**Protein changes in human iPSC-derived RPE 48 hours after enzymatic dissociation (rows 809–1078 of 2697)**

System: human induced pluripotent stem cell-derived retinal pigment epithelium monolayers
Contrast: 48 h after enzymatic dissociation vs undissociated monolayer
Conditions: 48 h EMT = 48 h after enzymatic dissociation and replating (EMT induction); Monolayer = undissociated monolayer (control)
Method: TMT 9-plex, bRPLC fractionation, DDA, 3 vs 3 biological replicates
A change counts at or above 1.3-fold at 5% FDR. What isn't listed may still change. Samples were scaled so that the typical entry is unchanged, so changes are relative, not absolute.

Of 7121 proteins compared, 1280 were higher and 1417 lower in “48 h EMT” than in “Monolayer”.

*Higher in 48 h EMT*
STRAP: 1.7-fold, 3/3 agree; NCAPH2: 1.7-fold, 3/3 agree; LRRFIP1: 1.7-fold, 3/3 agree; EXOSC8: 1.6-fold, 3/3 agree; RRP15: 1.6-fold, 3/3 agree; RPF2: 1.6-fold, 3/3 agree; CCDC86: 1.6-fold, 3/3 agree; PALM2AKAP2: 1.6-fold, 3/3 agree; USP54: 1.6-fold, 3/3 agree; HEATR1: 1.6-fold, 3/3 agree; XPO6: 1.6-fold, 3/3 agree; ZC3H15: 1.6-fold, 3/3 agree; RFC5: 1.6-fold, 3/3 agree; ASCC1: 1.6-fold, 3/3 agree; AK5: 1.6-fold, 3/3 agree; SRGAP2/SRGAP2B/SRGAP2C: 1.6-fold, 3/3 agree; ACTN4: 1.6-fold, 3/3 agree; COTL1: 1.6-fold, 3/3 agree; CDC37: 1.6-fold, 3/3 agree; GLMN: 1.6-fold, 3/3 agree; ETF1: 1.6-fold, 3/3 agree; DDX39A: 1.6-fold, 3/3 agree; DYNLT1: 1.6-fold, 3/3 agree; FAS: 1.6-fold, 3/3 agree.
NOP14: 1.6-fold, 3/3 agree; RBM38/RBM24: 1.6-fold, 3/3 agree; PA2G4: 1.6-fold, 3/3 agree; RBBP7: 1.6-fold, 3/3 agree; EIF3G: 1.6-fold, 3/3 agree; SLX9: 1.6-fold, 3/3 agree; MPHOSPH10: 1.6-fold, 3/3 agree; WDR75: 1.6-fold, 3/3 agree; GRSF1: 1.6-fold, 3/3 agree; KPNA4: 1.6-fold, 3/3 agree; CUSTOS: 1.6-fold, 3/3 agree; FAM50A: 1.6-fold, 3/3 agree; SERBP1: 1.6-fold, 3/3 agree; CMSS1: 1.6-fold, 3/3 agree; KHDRBS3: 1.6-fold, 3/3 agree; NF2: 1.6-fold, 3/3 agree; TIMP1: 1.6-fold, 3/3 agree; NOL6: 1.6-fold, 3/3 agree; NUP50: 1.6-fold, 3/3 agree; HARS1: 1.6-fold, 3/3 agree; PANK3: 1.6-fold, 3/3 agree; PIP5K1A: 1.6-fold, 3/3 agree; FLII: 1.6-fold, 3/3 agree; MAPKAPK5: 1.6-fold, 3/3 agree.
RFC4: 1.6-fold, 3/3 agree; NAA50: 1.6-fold, 3/3 agree; JUND: 1.6-fold, 3/3 agree; HABP4: 1.6-fold, 3/3 agree; SHB: 1.6-fold, 3/3 agree; CCDC25: 1.6-fold, 3/3 agree; MAP2K3: 1.6-fold, 3/3 agree; GART: 1.6-fold, 3/3 agree; MALT1: 1.6-fold, 3/3 agree; EEF1A1/EEF1A1P5: 1.6-fold, 3/3 agree; PXN: 1.6-fold, 3/3 agree; PBDC1: 1.6-fold, 3/3 agree; SCN10A: 1.6-fold, 3/3 agree; SELENON: 1.6-fold, 3/3 agree; RPS25: 1.6-fold, 3/3 agree; CA13: 1.6-fold, 3/3 agree; DDX20: 1.6-fold, 3/3 agree; PDCD11: 1.6-fold, 3/3 agree; RPL4: 1.6-fold, 3/3 agree; TUBB: 1.6-fold, 3/3 agree; NOL10: 1.6-fold, 3/3 agree; ERAL1: 1.6-fold, 3/3 agree; THBS1: 1.6-fold, 3/3 agree; RPS5: 1.6-fold, 3/3 agree.
TAGLN: 1.6-fold, 3/3 agree; YME1L1: 1.6-fold, 3/3 agree; EHD2: 1.6-fold, 3/3 agree; PUS7: 1.6-fold, 3/3 agree; CAPNS1: 1.6-fold, 3/3 agree; ATAD3B: 1.6-fold, 3/3 agree; DNAJC2: 1.6-fold, 3/3 agree; PDLIM1: 1.6-fold, 3/3 agree; DNMBP: 1.6-fold, 3/3 agree; RBM34: 1.6-fold, 3/3 agree; DNAAF5: 1.6-fold, 3/3 agree; NOC4L: 1.6-fold, 3/3 agree; GTPBP10: 1.6-fold, 3/3 agree; RPL28: 1.6-fold, 3/3 agree; ZNRD2: 1.6-fold, 3/3 agree; BRSK2: 1.6-fold, 3/3 agree; C2CD4C: 1.6-fold, 3/3 agree; ADISSP: 1.6-fold, 3/3 agree; UPK3B: 1.6-fold, 3/3 agree; HSPA14: 1.6-fold, 3/3 agree; LYAR: 1.6-fold, 3/3 agree; MYH9: 1.6-fold, 3/3 agree; EFHD2: 1.6-fold, 3/3 agree; GPRC5A: 1.6-fold, 3/3 agree.
LAMA4: 1.6-fold, 3/3 agree; SMTN: 1.6-fold, 3/3 agree; DTX3L: 1.6-fold, 3/3 agree; UTP11: 1.6-fold, 3/3 agree; DYNLL1: 1.6-fold, 3/3 agree; ACTB: 1.6-fold, 3/3 agree; DCK: 1.6-fold, 3/3 agree; SAMD4A: 1.6-fold, 3/3 agree; RRP9: 1.6-fold, 3/3 agree; FHOD1: 1.6-fold, 3/3 agree; WDR43: 1.6-fold, 3/3 agree; NPRL3: 1.6-fold, 3/3 agree; MED13L: 1.6-fold, 3/3 agree; AFAP1: 1.6-fold, 3/3 agree; MSH6: 1.6-fold, 3/3 agree; RPL35A: 1.6-fold, 3/3 agree; TUT7: 1.6-fold, 3/3 agree; TOMM34: 1.6-fold, 3/3 agree; CORO1C: 1.6-fold, 3/3 agree; ABL2: 1.6-fold, 3/3 agree; MED15: 1.6-fold, 3/3 agree; RPL8: 1.6-fold, 3/3 agree; NAA15: 1.6-fold, 3/3 agree; TTC4: 1.6-fold, 3/3 agree.
TPM1: 1.6-fold, 3/3 agree; LCMT2: 1.6-fold, 3/3 agree; YTHDF2: 1.6-fold, 3/3 agree; CLNS1A: 1.6-fold, 3/3 agree; SUPT16H: 1.6-fold, 3/3 agree; RNF41: 1.6-fold, 3/3 agree; SYTL4: 1.6-fold, 3/3 agree; RBBP4: 1.6-fold, 3/3 agree; MYO1C: 1.6-fold, 3/3 agree; RPL17: 1.6-fold, 3/3 agree; SMAD3: 1.6-fold, 3/3 agree; IMP4: 1.6-fold, 3/3 agree; EIF2S2: 1.5-fold, 3/3 agree; FEN1: 1.5-fold, 3/3 agree; CDO1: 1.5-fold, 3/3 agree.

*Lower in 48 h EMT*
PIR: 1.7-fold, 3/3 agree; HMGN5: 1.7-fold, 3/3 agree; TRIM36: 1.7-fold, 3/3 agree; SORT1: 1.7-fold, 3/3 agree; PDZD2: 1.7-fold, 3/3 agree; ILVBL: 1.7-fold, 3/3 agree; NME3: 1.7-fold, 3/3 agree; TMLHE: 1.7-fold, 3/3 agree; LYRM9: 1.7-fold, 3/3 agree; TACC1: 1.7-fold, 3/3 agree; P4HA1: 1.7-fold, 3/3 agree; CADM1: 1.7-fold, 3/3 agree; FUT8: 1.7-fold, 3/3 agree; PLBD2: 1.7-fold, 3/3 agree; GNS: 1.7-fold, 3/3 agree; DAPL1: 1.7-fold, 3/3 agree; MAP2K6: 1.7-fold, 3/3 agree; IDH2: 1.7-fold, 3/3 agree.
APH1A: 1.7-fold, 3/3 agree; BGN: 1.7-fold, 3/3 agree; RNF130: 1.7-fold, 3/3 agree; DTNA: 1.7-fold, 3/3 agree; PSEN2: 1.7-fold, 3/3 agree; DCN: 1.7-fold, 3/3 agree; CYBRD1: 1.7-fold, 3/3 agree; SUGCT: 1.7-fold, 3/3 agree; CYGB: 1.7-fold, 3/3 agree; KIAA1328: 1.7-fold, 3/3 agree; SLC47A1: 1.7-fold, 3/3 agree; LIPE: 1.7-fold, 3/3 agree; ARSA: 1.7-fold, 3/3 agree; ITM2C: 1.7-fold, 3/3 agree; SRCIN1: 1.7-fold, 3/3 agree; ACOT11: 1.7-fold, 3/3 agree; MYRF: 1.7-fold, 3/3 agree; ACYP2: 1.7-fold, 3/3 agree.
TRAF7: 1.7-fold, 3/3 agree; ECHDC3: 1.7-fold, 3/3 agree; TGDS: 1.7-fold, 3/3 agree; ALDH5A1: 1.7-fold, 3/3 agree; MFGE8: 1.7-fold, 3/3 agree; MFRP: 1.7-fold, 3/3 agree; SGSH: 1.7-fold, 3/3 agree; CNNM3: 1.7-fold, 3/3 agree; TIMM10: 1.7-fold, 3/3 agree; SDCBP: 1.7-fold, 3/3 agree; LTBP3: 1.7-fold, 3/3 agree; LAMB2: 1.7-fold, 3/3 agree; SPPL2A: 1.7-fold, 3/3 agree; SLC25A13: 1.7-fold, 3/3 agree; CTNNAL1: 1.7-fold, 3/3 agree; CPXM1: 1.7-fold, 3/3 agree; ACP2: 1.7-fold, 3/3 agree; ACO2: 1.7-fold, 3/3 agree.
OGDHL: 1.7-fold, 3/3 agree; DEPDC5: 1.7-fold, 3/3 agree; FARP1: 1.7-fold, 3/3 agree; FAM174B: 1.7-fold, 3/3 agree; HEXB: 1.7-fold, 3/3 agree; ITGA6: 1.7-fold, 3/3 agree; FILIP1: 1.7-fold, 3/3 agree; PCBP4: 1.7-fold, 3/3 agree; GCHFR: 1.7-fold, 3/3 agree; SEPTIN5: 1.7-fold, 3/3 agree; HDDC3: 1.7-fold, 3/3 agree; SPTBN2: 1.7-fold, 3/3 agree; PDGFRL: 1.7-fold, 3/3 agree; EFR3B: 1.7-fold, 3/3 agree; CNTFR: 1.7-fold, 3/3 agree; SPATA13: 1.7-fold, 3/3 agree; SH3BGRL: 1.7-fold, 3/3 agree; SLC25A4: 1.7-fold, 3/3 agree.
ATP2B3: 1.7-fold, 3/3 agree; SLC27A2: 1.7-fold, 3/3 agree; GGH: 1.7-fold, 3/3 agree; HEPH: 1.7-fold, 3/3 agree; HADH: 1.7-fold, 3/3 agree; DNAJC5: 1.7-fold, 3/3 agree; GPNMB: 1.7-fold, 3/3 agree; LRRC17: 1.7-fold, 3/3 agree; ANG: 1.7-fold, 3/3 agree; KCNQ4: 1.6-fold, 3/3 agree; PRKN: 1.6-fold, 3/3 agree; ARL8B: 1.6-fold, 3/3 agree; NAXD: 1.6-fold, 3/3 agree; TMT1B: 1.6-fold, 3/3 agree; NEDD4L: 1.6-fold, 3/3 agree; SNTA1: 1.6-fold, 3/3 agree; DHTKD1: 1.6-fold, 3/3 agree; ANXA6: 1.6-fold, 3/3 agree.
RRAGA: 1.6-fold, 3/3 agree; NPC1: 1.6-fold, 3/3 agree; PYGM: 1.6-fold, 3/3 agree; GAS6: 1.6-fold, 3/3 agree; MAN2B2: 1.6-fold, 3/3 agree; FBP1: 1.6-fold, 3/3 agree; STRA6: 1.6-fold, 3/3 agree; ARSK: 1.6-fold, 3/3 agree; FAHD2A: 1.6-fold, 3/3 agree; SLC44A2: 1.6-fold, 3/3 agree; H6PD: 1.6-fold, 3/3 agree; SLC2A3: 1.6-fold, 3/3 agree; DIPK2A: 1.6-fold, 3/3 agree; IMPACT: 1.6-fold, 3/3 agree; PIP4P2: 1.6-fold, 3/3 agree; FECH: 1.6-fold, 3/3 agree; SARDH: 1.6-fold, 3/3 agree; IQGAP2: 1.6-fold, 3/3 agree.
TRIQK: 1.6-fold, 3/3 agree; SLC20A2: 1.6-fold, 3/3 agree; ERLIN2: 1.6-fold, 3/3 agree; PDIA5: 1.6-fold, 3/3 agree; ROR2: 1.6-fold, 3/3 agree; INPP5K: 1.6-fold, 3/3 agree; COMTD1: 1.6-fold, 3/3 agree; TENM2: 1.6-fold, 3/3 agree; PLEKHB2: 1.6-fold, 3/3 agree; SYNE2: 1.6-fold, 3/3 agree; ACAT1: 1.6-fold, 3/3 agree; H1-0: 1.6-fold, 3/3 agree; SULT1A1/SULT1A2: 1.6-fold, 3/3 agree; PPP1R3G: 1.6-fold, 3/3 agree; CISD1: 1.6-fold, 3/3 agree; SNAP91: 1.6-fold, 3/3 agree; TTYH2: 1.6-fold, 3/3 agree; ENOSF1: 1.6-fold, 3/3 agree.
MFSD8: 1.6-fold, 3/3 agree; SETMAR: 1.6-fold, 3/3 agree; AXIN1: 1.6-fold, 3/3 agree; BANF1: 1.6-fold, 3/3 agree; AHCYL2: 1.6-fold, 3/3 agree; TPP1: 1.6-fold, 3/3 agree; AAMDC: 1.6-fold, 3/3 agree; VAT1: 1.6-fold, 3/3 agree; CFH: 1.6-fold, 3/3 agree.